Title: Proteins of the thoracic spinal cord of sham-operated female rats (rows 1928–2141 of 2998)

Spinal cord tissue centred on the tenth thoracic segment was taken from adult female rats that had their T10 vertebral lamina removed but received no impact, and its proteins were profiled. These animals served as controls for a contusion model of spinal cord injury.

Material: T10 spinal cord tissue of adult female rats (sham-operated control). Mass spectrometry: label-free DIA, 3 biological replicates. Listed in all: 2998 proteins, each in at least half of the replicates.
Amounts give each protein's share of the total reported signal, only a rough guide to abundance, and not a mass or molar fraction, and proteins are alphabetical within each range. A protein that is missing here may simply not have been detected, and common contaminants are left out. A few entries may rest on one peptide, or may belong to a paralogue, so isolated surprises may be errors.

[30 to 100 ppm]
ATP-dependent translocase ABCB1 (Abcb1); Monoacylglycerol lipase ABHD6 (Abhd6); Golgi resident protein GCP60 (Acbd3); Acyl-CoA-binding domain-containing protein 6 (Acbd6); Acyl-coenzyme A thioesterase 1 (Acot1); Lysosomal acid phosphatase (Acp2); Fatty acid CoA ligase Acsl3 (Acsl3); Adenylate cyclase type 5 (Adcy5); Adhesion G protein-coupled receptor L3 (Adgrl3); Adipose-secreted signaling protein (Adissp); Aldo-keto reductase family 7 member A3 (Akr7a3); N-acetylglucosamine-6-phosphate deacetylase (Amdhd2); Acidic leucine-rich nuclear phosphoprotein 32 family member E (Anp32e); Aminopeptidase N (Anpep); AP-3 complex subunit mu-1 (Ap3m1); Apolipoprotein M (Apom); DCC-interacting protein 13-beta (Appl2); Rho guanine nucleotide exchange factor 6 (Arhgef6); Armadillo repeat-containing X-linked protein 3 (Armcx3); Arf-GAP with SH3 domain, ANK repeat and PH domain-containing protein 1 (Asap1); ATPase family AAA domain-containing protein 3A (Atad3a); Alpha-tubulin N-acetyltransferase 1 (Atat1); Ubiquitin-like modifier-activating enzyme ATG7 (Atg7); Attractin (Atrn); BAG family molecular chaperone regulator 5 (Bag5).
Barrier-to-autointegration factor (Banf1); Basal cell adhesion molecule (Bcam); Biogenesis of lysosome-related organelles complex 1 subunit 1 (Bloc1s1); Lys-63-specific deubiquitinase BRCC36 (Brcc3); Calumenin (Calu); Calpastatin (Cast); E3 ubiquitin-protein ligase CBL-B (Cblb); Coiled-coil domain-containing protein 43 (Ccdc43); Copper chaperone for superoxide dismutase (Ccs); CD2-associated protein (Cd2ap); CD63 antigen (Cd63); Hsp90 co-chaperone Cdc37-like 1 (Cdc37l1); CDK5 regulatory subunit-associated protein 3 (Cdk5rap3); Phosphatidate cytidylyltransferase 1 (Cds1); Centrosomal protein 43 (Cep43); Mitochondrial intermembrane space import and assembly protein 40 (Chchd4); Chitinase domain-containing protein 1 (Chid1); H(+)/Cl(-) exchange transporter 3 (Clcn3); Calsyntenin-1 (Clstn1); COMM domain-containing protein 3 (Commd3); COMM domain-containing protein 5 (Commd5); Coatomer subunit gamma-2 (Copg2); Ubiquinone biosynthesis O-methyltransferase, mitochondrial (Coq3); Ubiquinone biosynthesis protein COQ9, mitochondrial (Coq9); Oxygen-dependent coproporphyrinogen-III oxidase, mitochondrial (Cpox).
Quinone oxidoreductase (Cryz); Macrophage colony-stimulating factor 1 receptor (Csf1r); Casein kinase I isoform alpha (Csnk1a1); Casein kinase I isoform delta (Csnk1d); Dipeptidyl peptidase 1 (Ctsc); Homeobox protein cut-like 1 (Cux1); Cytochrome b-245 chaperone 1 (Cybc1); Serine/threonine-protein kinase DCLK2 (Dclk2); m7GpppX diphosphatase (Dcps); Dehydrogenase/reductase SDR family member 7B (Dhrs7b); Disks large homolog 4 (Dlg4); DnaJ homolog subfamily B member 6 (Dnajb6); DnaJ homolog subfamily C member 10 (Dnajc10); Dynein axonemal light chain 1 (Dnal1); Dipeptidyl peptidase 4 (Dpp4); Protein Dr1 (Dr1); Etoposide-induced protein 2.4 homolog (Ei24); Eukaryotic translation initiation factor 3 subunit D (Eif3d); Eukaryotic initiation factor 4A-III (Eif4a3); ER membrane protein complex subunit 3 (Emc3); Autotaxin (Enpp2); Endoplasmic reticulum aminopeptidase 1 (Erap1); Exocyst complex component 2 (Exoc2); Coagulation factor XIII A chain (F13a1); FAS-associated factor 1 (Faf1).
F-BAR domain only protein 2 (Fcho2); Peptidyl-prolyl cis-trans isomerase FKBP9 (Fkbp9); Frataxin, mitochondrial (Fxn); FXYD domain-containing ion transport regulator 6 (Fxyd6); Golgi apparatus protein 1 (Glg1); Glycine receptor subunit alpha-1 (Glra1); Glutamate receptor 2 (Gria2); Glutamate receptor 3 (Gria3); Glutamate receptor ionotropic, kainate 2 (Grik2); Beta-adrenergic receptor kinase 1 (Grk2); Metabotropic glutamate receptor 5 (Grm5); Glutathione S-transferase A6 (Gsta6); GTP-binding protein 1 (Gtpbp1); 2-hydroxyacyl-CoA lyase 1 (Hacl1); Histone deacetylase 1 (Hdac1); Hydroxymethylglutaryl-CoA lyase, mitochondrial (Hmgcl); Heterogeneous nuclear ribonucleoprotein F (Hnrnpf); Heterochromatin protein 1-binding protein 3 (Hp1bp3); Hsp70-binding protein 1 (Hspbp1); Interleukin enhancer-binding factor 2 (Ilf2); Interleukin enhancer-binding factor 3 (Ilf3); Iron-sulfur cluster assembly 1 homolog, mitochondrial (Isca1); Integral membrane protein 2C (Itm2c); Jupiter microtubule associated homolog 1 (Jpt1); Ketohexokinase (Khk).
Ragulator complex protein LAMTOR3 (Lamtor3); Low-density lipoprotein receptor (Ldlr); LIM domain-containing protein 2 (Limd2); Leiomodin-1 (Lmod1); Leucyl-cystinyl aminopeptidase (Lnpep); Lysophosphatidic acid receptor 1 (Lpar1); Volume-regulated anion channel subunit LRRC8A (Lrrc8a); Serine/threonine-protein kinase MARK1 (Mark1); Serine/threonine-protein kinase MARK2 (Mark2); Methylcrotonoyl-CoA carboxylase subunit alpha, mitochondrial (Mccc1); Methylcrotonoyl-CoA carboxylase beta chain, mitochondrial (Mccc2); Methionine aminopeptidase 2 (Metap2); Mitofusin-2 (Mfn2); MICAL-like protein 1 (Micall1); Calcium uptake protein 1, mitochondrial (Micu1); Malonyl-CoA decarboxylase, mitochondrial (Mlycd); MOB kinase activator 1A (Mob1a); Cytochrome c oxidase subunit 3 (Mt-co3); Myotubularin (Mtm1); Myosin-11 (Myh11); Myosin regulatory light polypeptide 9 (Myl9); NEDD8-activating enzyme E1 regulatory subunit (Nae1); Arginine-hydroxylase NDUFAF5, mitochondrial (Ndufaf5); Protein arginine methyltransferase NDUFAF7, mitochondrial (Ndufaf7); Adaptin ear-binding coat-associated protein 2 (Necap2).
Cysteine desulfurase (Nfs1); Ninjurin-2 (Ninj2); Nardilysin (Nrdc); Neurexin-1 (Nrxn1); BDNF/NT-3 growth factors receptor (Ntrk2); 5-oxoprolinase (Oplah); ORM1-like protein 3 (Ormdl3); Major urinary protein (P02761); Serine/threonine-protein kinase PAK 3 (Pak3); Palmdelphin (Palmd); Protein PALS1 (Pals1); 4'-phosphopantetheine phosphatase (Pank4); Phenazine biosynthesis-like domain-containing protein (Pbld); 3-phosphoinositide-dependent protein kinase 1 (Pdpk1); Peroxisomal trans-2-enoyl-CoA reductase (Pecr); Peroxisomal biogenesis factor 19 (Pex19); Platelet factor 4 (Pf4); Type 1 phosphatidylinositol 4,5-bisphosphate 4-phosphatase (Pip4p1); Lysosomal phospholipase A and acyltransferase (Pla2g15); 1-phosphatidylinositol 4,5-bisphosphate phosphodiesterase beta-3 (Plcb3); Proteolipid protein 2 (Plp2); Podocalyxin (Podxl); Liprin-alpha-3 (Ppfia3); Liprin-alpha-4 (Ppfia4); Peptidyl-prolyl cis-trans isomerase F, mitochondrial (Ppif).
Protein phosphatase 1 regulatory subunit 12A (Ppp1r12a); Protein phosphatase inhibitor 2 (Ppp1r2); Serine/threonine-protein phosphatase 4 regulatory subunit 1 (Ppp4r1); Interferon-inducible double-stranded RNA-dependent protein kinase activator A (Prkra); Phosphoribosyl pyrophosphate synthase-associated protein 1 (Prpsap1); Proteasome subunit beta type-9 (Psmb9); Prothymosin alpha (Ptma); Tyrosine-protein phosphatase non-receptor type 9 (Ptpn9); Poly(U)-binding-splicing factor PUF60 (Puf60); Glutamine--tRNA ligase (Qars1); Ras-related protein Rab-27B (Rab27b); Rab3 GTPase-activating protein non-catalytic subunit (Rab3gap2); Ras-related protein Rab-9A (Rab9a); Rab GTPase-binding effector protein 1 (Rabep1); Ras GTPase-activating protein 3 (Rasa3); Proto-oncogene tyrosine-protein kinase receptor Ret (Ret); Regulator of G-protein signaling 3 (Rgs3); Chaperone Ric-8A (Ric8a); Regulator of microtubule dynamics protein 3 (Rmdn3); Large ribosomal subunit protein eL32 (Rpl32); RUS family member 1 (Rusf1); RWD domain-containing protein 4 (Rwdd4); Acyl-CoA desaturase 1 (Scd1/Scd2); Syntenin-1 (Sdcbp); Signal peptidase complex catalytic subunit SEC11C (Sec11c).
Actin-histidine N-methyltransferase (Setd3); Proton myo-inositol cotransporter (Slc2a13); Proton-coupled zinc antiporter SLC30A1 (Slc30a1); Sodium-dependent neutral amino acid transporter SLC6A17 (Slc6a17); Sorting nexin-17 (Snx17); SPARC-like protein 1 (Sparcl1); SPRY domain-containing protein 4 (Spryd4); Lupus La protein homolog (Ssb); FACT complex subunit SSRP1 (Ssrp1); Signal transducer and activator of transcription 3 (Stat3); Metalloreductase STEAP3 (Steap3); Stromal interaction molecule 1 (Stim1); Stathmin-3 (Stmn3); Stathmin-4 (Stmn4); Sulfite oxidase, mitochondrial (Suox); Synapsin-3 (Syn3); Synaptoporin (Synpr); Transcription elongation factor A protein 1 (Tcea1); Threonine synthase-like 2 (Thnsl2); Mitochondrial import inner membrane translocase subunit Tim23 (Timm23); TIP41-like protein (Tiprl); Transmembrane 9 superfamily member 2 (Tm9sf2); Transmembrane protein 106B (Tmem106b); Transmembrane protein 120A (Tmem120a); Transmembrane protein 230 (Tmem230).
Transmembrane protein 254 (Tmem254); Translocating chain-associated membrane protein 1 (Tram1); Trafficking protein particle complex subunit 2-like protein (Trappc2l); E3 ubiquitin-protein ligase TRIM9 (Trim9); Triple functional domain protein (Trio); Elongation factor Ts, mitochondrial (Tsfm); Tubulin--tyrosine ligase (Ttl); Ubiquitin-conjugating enzyme E2 G1 (Ube2g1); UDP-glucose:glycoprotein glucosyltransferase 1 (Uggt1); Ubiquitin carboxyl-terminal hydrolase 7 (Usp7); Deubiquitinating protein VCPIP1 (Vcpip1); WASH complex subunit 1 (Washc1); WD repeat-containing protein 44 (Wdr44); Outer kinetochore KNL1 complex subunit ZWINT (Zwint).